== Rragd Ras-related GTP-binding protein in Rattus norvegicus ==

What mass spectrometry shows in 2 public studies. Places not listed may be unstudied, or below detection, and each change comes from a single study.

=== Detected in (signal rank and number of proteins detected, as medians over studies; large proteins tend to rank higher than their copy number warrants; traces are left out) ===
INS-1E cells [#1900 of 10000 (1 study)]
PC12 cells [#2200 of 3900 (1 study)]

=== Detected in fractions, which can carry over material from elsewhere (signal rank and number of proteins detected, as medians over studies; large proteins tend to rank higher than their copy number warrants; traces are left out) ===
INS-1E cells, nucleus [#1200 of 9300 (1 study)]
INS-1E cells, cytoplasm [#1300 of 6800 (1 study)]
INS-1E cells, membranes [#2300 of 9300 (1 study)]

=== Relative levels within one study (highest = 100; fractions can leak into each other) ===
fractions of INS-1E cells: nucleus 100, cytoplasm 85, whole 46, membranes 32

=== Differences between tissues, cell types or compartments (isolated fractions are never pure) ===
membrane fraction vs total lysate, in Rattus norvegicus INS-1E cells: 1.7× lower (n=3)
nucleus vs total lysate, in Rattus norvegicus INS-1E cells: 2.1× higher (n=3)